Glutamyl-tRNA(Gln) amidotransferase subunit C (gatC) in Bacillus subtilis

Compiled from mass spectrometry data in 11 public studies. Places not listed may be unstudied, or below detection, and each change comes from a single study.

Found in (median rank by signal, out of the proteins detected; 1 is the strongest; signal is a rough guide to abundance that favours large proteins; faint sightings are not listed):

- spores and germinating cells [#270 of 1500 (1 study)]
- cultured cells [#370 of 1600 (8 studies, middle half 260 to 460)]
- spores [#460 of 1300 (1 study)]
- pellicle biofilm [#870 of 2500 (1 study)]

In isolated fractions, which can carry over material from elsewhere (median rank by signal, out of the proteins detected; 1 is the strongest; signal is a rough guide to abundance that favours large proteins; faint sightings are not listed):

- cultured cells, soluble fraction [#130 of 1700 (1 study)]

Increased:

- 3% ethanol (60 min) vs untreated, in rsbRA/rsbS stop-codon strain — Bacillus subtilis PY79 cells with stop codons in rsbRA and rsbS and deletion of other stressosome components — 1.6× (n=3)